**HK1 (Hexokinase 1), Ovis aries**

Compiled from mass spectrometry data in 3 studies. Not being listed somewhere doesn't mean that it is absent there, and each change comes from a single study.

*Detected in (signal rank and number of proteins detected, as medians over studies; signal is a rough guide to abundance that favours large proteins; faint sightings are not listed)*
• sperm; rank 32 of 580 (1 study)
• lymphatic muscle cells; rank 310 of 770 (1 study)
• liver; rank 1600 of 3500 (1 study)